# kl-2 – Male fertility factor kl2 in Drosophila melanogaster [Q5LJP0]

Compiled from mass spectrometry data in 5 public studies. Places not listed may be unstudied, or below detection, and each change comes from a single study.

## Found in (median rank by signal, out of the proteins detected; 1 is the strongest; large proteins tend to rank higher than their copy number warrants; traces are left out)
• head; no. 550 of 3800 (1 study)
• testis; no. 1000 of 5700 (1 study)
• whole body; no. 1400 of 4300 (2 studies, 27 to 2800)

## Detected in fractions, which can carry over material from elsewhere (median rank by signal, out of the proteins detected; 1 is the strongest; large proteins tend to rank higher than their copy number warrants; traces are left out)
• S2 cells, lipid droplets; no. 300 of 4100 (1 study)